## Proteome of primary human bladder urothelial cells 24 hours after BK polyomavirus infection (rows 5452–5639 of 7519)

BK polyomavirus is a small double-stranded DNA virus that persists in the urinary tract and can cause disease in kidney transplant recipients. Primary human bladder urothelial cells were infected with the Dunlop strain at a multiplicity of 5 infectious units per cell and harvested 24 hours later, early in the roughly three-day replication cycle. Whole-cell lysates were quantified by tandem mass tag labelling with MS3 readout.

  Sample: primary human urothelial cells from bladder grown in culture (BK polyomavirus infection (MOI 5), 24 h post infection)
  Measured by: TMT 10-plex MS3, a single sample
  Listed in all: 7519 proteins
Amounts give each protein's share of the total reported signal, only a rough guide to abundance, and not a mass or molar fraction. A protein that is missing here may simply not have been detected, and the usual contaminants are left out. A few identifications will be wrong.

| Gene | Description | Share (ppm) |
| --- | --- | --- |
| ATXN7 | Ataxin-7 | 31 |
| NAGPA | N-acetylglucosamine-1-phosphodiester alpha-N-acetylglucosaminidase | 31 |
| PADI2 | Protein-arginine deiminase type-2 | 31 |
| SDHC | Succinate dehydrogenase cytochrome b560 subunit, mitochondrial | 31 |
| ZYG11B | Protein zyg-11 homolog B | 31 |
| SKA2 | Spindle and kinetochore-associated protein 2 | 31 |
| DNAJB5 | DnaJ homolog subfamily B member 5 | 31 |
| CREG1 | Protein CREG1 | 31 |
| ATG5 | Autophagy protein 5 | 31 |
| CUL7 | Cullin-7 | 31 |
| FBN2 | Fibrillin-2 | 31 |
| GALT | Galactose-1-phosphate uridylyltransferase | 31 |
| HERC3 | Probable E3 ubiquitin-protein ligase HERC3 | 31 |
| ATP5F1D | ATP synthase F(1) complex subunit delta, mitochondrial | 31 |
| GPD1L | Glycerol-3-phosphate dehydrogenase 1-like protein | 31 |
| SEMA4D | Semaphorin-4D | 31 |
| SMAD3 | Mothers against decapentaplegic homolog 3 | 31 |
| GALNT10 | Polypeptide N-acetylgalactosaminyltransferase 10 | 31 |
| HS2ST1 | Heparan sulfate 2-O-sulfotransferase 1 | 31 |
| GPN1 | GPN-loop GTPase 1 | 31 |
| MBLAC2 | Acyl-coenzyme A thioesterase MBLAC2 | 31 |
| GPALPP1 | GPALPP motifs-containing protein 1 | 31 |
| USP1 | Ubiquitin carboxyl-terminal hydrolase 1 | 31 |
| XPR1 | Solute carrier family 53 member 1 | 31 |
| WDR35 | WD repeat-containing protein 35 | 31 |
| CEP164 | Centrosomal protein of 164 kDa | 31 |
| SOCS6 | Suppressor of cytokine signaling 6 | 31 |
| GAREM1 | GRB2-associated and regulator of MAPK protein 1 | 31 |
| GTF2H3 | General transcription factor IIH subunit 3 | 31 |
| MID1IP1 | Mid1-interacting protein 1 | 31 |
| FAM177A1 | Protein FAM177A1 | 31 |
| SCAPER | S phase cyclin A-associated protein in the endoplasmic reticulum | 31 |
| HEXA | Beta-hexosaminidase subunit alpha | 31 |
| ANKRD54 | Ankyrin repeat domain-containing protein 54 | 31 |
| UGT1A6 | UDP-glucuronosyltransferase 1A6 | 31 |
| GPS2 | G protein pathway suppressor 2 | 31 |
| COX17 | Cytochrome c oxidase copper chaperone | 31 |
| RMDN2 | Regulator of microtubule dynamics protein 2 | 31 |
| SKP2 | S-phase kinase-associated protein 2 | 31 |
| KIF18A | Kinesin-like protein KIF18A | 31 |
| RAB3D | Ras-related protein Rab-3D | 31 |
| QSOX2 | Sulfhydryl oxidase 2 | 31 |
| THAP12 | 52 kDa repressor of the inhibitor of the protein kinase | 31 |
| MAPDA | N6-Methyl-AMP deaminase | 31 |
| RCHY1 | RING finger and CHY zinc finger domain-containing protein 1 | 31 |
| MAPK9 | Mitogen-activated protein kinase 9 | 31 |
| PXK | PX domain-containing protein kinase-like protein | 31 |
| ZNF106 | Zinc finger protein 106 | 31 |
| PTTG1IP | Pituitary tumor-transforming gene 1 protein-interacting protein | 31 |
| AP3S1 | AP-3 complex subunit sigma-1 | 31 |
| RYBP | RING1 and YY1-binding protein | 31 |
| ACVR1B | Activin receptor type-1B | 31 |
| ABLIM3 | Actin-binding LIM protein 3 | 31 |
| ATP5MJ | ATP synthase F(0) complex subunit j, mitochondrial | 31 |
| MED6 | Mediator of RNA polymerase II transcription subunit 6 | 31 |
| LRCH3 | DISP complex protein LRCH3 | 31 |
| UBE2V2 | Ubiquitin-conjugating enzyme E2 variant 2 | 31 |
| JMJD6 | Bifunctional arginine demethylase and lysyl-hydroxylase JMJD6 | 31 |
| MECR | Enoyl-[acyl-carrier-protein] reductase, mitochondrial | 31 |
| RHBDL2 | Rhomboid-related protein 2, C-terminal fragment | 31 |
| ANKRD52 | Serine/threonine-protein phosphatase 6 regulatory ankyrin repeat subunit C | 30 |
| D2HGDH | D-2-hydroxyglutarate dehydrogenase, mitochondrial | 30 |
| CCDC12 | Coiled-coil domain-containing protein 12 | 30 |
| BBS7 | BBSome complex member BBS7 | 30 |
| MAGED1 | Melanoma-associated antigen D1 | 30 |
| STBD1 | Starch-binding domain-containing protein 1 | 30 |
| AAAS | Aladin | 30 |
| METAP1D | Methionine aminopeptidase 1D, mitochondrial | 30 |
| AURKB | Aurora kinase B | 30 |
| TMCO3 | Transmembrane and coiled-coil domain-containing protein 3 | 30 |
| ARL2BP | ADP-ribosylation factor-like protein 2-binding protein | 30 |
| CYP27A1 | Sterol 26-hydroxylase, mitochondrial | 30 |
| MRPL53 | Large ribosomal subunit protein mL53 | 30 |
| HOMER2 | Homer protein homolog 2 | 30 |
| SMAD9 | Mothers against decapentaplegic homolog 9 | 30 |
| PPP1R37 | Protein phosphatase 1 regulatory subunit 37 | 30 |
| ZSWIM8 | Zinc finger SWIM domain-containing protein 8 | 30 |
| DPH6 | Diphthine--ammonia ligase | 30 |
| RNPC3 | RNA-binding region-containing protein 3 | 30 |
| VHL | von Hippel-Lindau disease tumor suppressor | 30 |
| AXL | Tyrosine-protein kinase receptor UFO | 30 |
| APBB2 | Amyloid beta precursor protein binding family B member 2 | 30 |
| PRKAR1B | cAMP-dependent protein kinase type I-beta regulatory subunit | 30 |
| CD40 | Tumor necrosis factor receptor superfamily member 5 | 30 |
| GALNS | N-acetylgalactosamine-6-sulfatase | 30 |
| GTF2H4 | General transcription factor IIH subunit 4 | 30 |
| GMEB1 | Glucocorticoid modulatory element-binding protein 1 | 30 |
| METTL6 | tRNA N(3)-cytidine methyltransferase METTL6 | 30 |
| BAZ2B | Bromodomain adjacent to zinc finger domain protein 2B | 30 |
| PHC3 | Polyhomeotic-like protein 3 | 30 |
| TPRKB | EKC/KEOPS complex subunit TPRKB | 30 |
| TRAF3IP1 | TRAF3-interacting protein 1 | 30 |
| SPRY4 | Protein sprouty homolog 4 | 30 |
| TCF3 | Transcription factor E2-alpha | 30 |
| KCTD21 | BTB/POZ domain-containing protein KCTD21 | 30 |
| CHCHD1 | Small ribosomal subunit protein mS37 | 30 |
| MORC2 | ATPase MORC2 | 30 |
| PPP2R5C | Serine/threonine-protein phosphatase 2A 56 kDa regulatory subunit gamma isoform | 30 |
| RAB3A | Ras-related protein Rab-3A | 30 |
| CTSL | Procathepsin L | 30 |
| SLFN13 | Schlafen family member 13 | 30 |
| ABRACL | Costars family protein ABRACL | 30 |
| FAM76A | Protein FAM76A | 30 |
| MYEF2 | Myelin expression factor 2 | 30 |
| GNAI3 | Guanine nucleotide-binding protein G(i) subunit alpha-3 | 30 |
| SNX25 | Sorting nexin-25 | 30 |
| AKTIP | AKT-interacting protein | 30 |
| PHF10 | PHD finger protein 10 | 30 |
| OSGEPL1 | tRNA N6-adenosine threonylcarbamoyltransferase, mitochondrial | 30 |
| RAD54B | DNA repair and recombination protein RAD54B | 30 |
| FGF2 | Fibroblast growth factor 2 | 30 |
| ESS2 | Splicing factor ESS-2 homolog | 30 |
| SAP130 | Histone deacetylase complex subunit SAP130 | 30 |
| GIGYF1 | GRB10-interacting GYF protein 1 | 30 |
| ARMCX2 | Armadillo repeat-containing X-linked protein 2 | 30 |
| PYGO2 | Pygopus homolog 2 | 30 |
| RAD54L2 | Helicase ARIP4 | 30 |
| RPS6KB2 | Ribosomal protein S6 kinase beta-2 | 30 |
| CFH | Complement factor H | 30 |
| RHOQ | Rho-related GTP-binding protein RhoQ | 30 |
| NCOA6 | Nuclear receptor coactivator 6 | 30 |
| SPRYD7 | SPRY domain-containing protein 7 | 30 |
| SULT1A1 | Sulfotransferase 1A1 | 30 |
| ABHD11 | sn-1-specific diacylglycerol lipase ABHD11 | 29 |
| TMCC1 | Transmembrane and coiled-coil domains protein 1 | 29 |
| KCTD9 | BTB/POZ domain-containing protein KCTD9 | 29 |
| LYRM1 | LYR motif-containing protein 1 | 29 |
| MAEA | Macrophage erythroblast attacher | 29 |
| METTL17 | Ribosome assembly protein METTL17, mitochondrial | 29 |
| TRAF4 | TNF receptor-associated factor 4 | 29 |
| HOPX | Homeodomain-only protein | 29 |
| CLNS1A | Methylosome subunit pICln | 29 |
| UVSSA | UV-stimulated scaffold protein A | 29 |
| TSSC4 | U5 small nuclear ribonucleoprotein TSSC4 | 29 |
| ASDURF | ASNSD1 upstream open reading frame protein | 29 |
| KIAA0930 | Uncharacterized protein KIAA0930 | 29 |
| PANK1 | Pantothenate kinase 1 | 29 |
| DUSP6 | Dual specificity protein phosphatase 6 | 29 |
| MOSPD1 | Motile sperm domain-containing protein 1 | 29 |
| KIRREL1 | Kin of IRRE-like protein 1 | 29 |
| COQ3 | Ubiquinone biosynthesis O-methyltransferase, mitochondrial | 29 |
| LMBRD2 | G-protein coupled receptor-associated protein LMBRD2 | 29 |
| PPP1R8 | Nuclear inhibitor of protein phosphatase 1 | 29 |
| DYNC2I1 | Cytoplasmic dynein 2 intermediate chain 1 | 29 |
| ZFTRAF1 | Zinc finger TRAF-type-containing protein 1 | 29 |
| TBC1D24 | TBC1 domain family member 24 | 29 |
| DPY30 | Protein dpy-30 homolog | 29 |
| GBP2 | Guanylate-binding protein 2 | 29 |
| C11orf98 | Uncharacterized protein C11orf98 | 29 |
| DEGS1 | Sphingolipid delta(4)-desaturase DES1 | 29 |
| FAM83D | Protein FAM83D | 29 |
| RBL2 | Retinoblastoma-like protein 2 | 29 |
| OARD1 | ADP-ribose glycohydrolase OARD1 | 29 |
| WDR45B | WD repeat domain phosphoinositide-interacting protein 3 | 29 |
| KDM6A | Lysine-specific demethylase 6A | 29 |
| ISCA2 | Iron-sulfur cluster assembly 2 homolog, mitochondrial | 29 |
| GET4 | Golgi to ER traffic protein 4 homolog | 29 |
| PUS3 | tRNA pseudouridine(38/39) synthase | 29 |
| YPEL5 | Protein yippee-like 5 | 29 |
| FOXJ3 | Forkhead box protein J3 | 29 |
| FHL3 | Four and a half LIM domains protein 3 | 29 |
| ARVCF | Splicing regulator ARVCF | 29 |
| PLIN2 | Perilipin-2 | 29 |
| WDSUB1 | WD repeat, SAM and U-box domain-containing protein 1 | 29 |
| ISCA1 | Iron-sulfur cluster assembly 1 homolog, mitochondrial | 29 |
| KAT2A | Histone acetyltransferase KAT2A | 29 |
| ATF1 | Cyclic AMP-dependent transcription factor ATF-1 | 29 |
| MTFR1L | Mitochondrial fission regulator 1-like | 29 |
| IFT140 | Intraflagellar transport protein 140 homolog | 29 |
| HIRIP3 | HIRA-interacting protein 3 | 29 |
| TAPT1 | Transmembrane anterior posterior transformation protein 1 homolog | 29 |
| PREB | Guanine nucleotide-exchange factor SEC12 | 29 |
| POLRMT | DNA-directed RNA polymerase, mitochondrial | 29 |
| TRAF7 | E3 ubiquitin-protein ligase TRAF7 | 29 |
| THG1L | Probable tRNA(His) guanylyltransferase | 29 |
| ZNF629 | Zinc finger protein 629 | 29 |
| SIPA1 | Signal-induced proliferation-associated protein 1 | 29 |
| BCORL1 | BCL-6 corepressor-like protein 1 | 29 |
| COMMD7 | COMM domain-containing protein 7 | 29 |
| YIPF6 | Protein YIPF6 | 29 |
| CEP152 | Centrosomal protein of 152 kDa | 29 |
| NARS2 | Asparaginyl-tRNA synthetase | 29 |
| ANAPC16 | Anaphase-promoting complex subunit 16 | 29 |
| CCDC115 | Coiled-coil domain-containing protein 115 | 29 |
| ZNF384 | Zinc finger protein 384 | 29 |
| KDM5D | Lysine-specific demethylase 5D | 29 |
| POP4 | Ribonuclease P protein subunit p29 | 29 |
| ANKRD39 | Ankyrin repeat domain-containing protein 39 | 29 |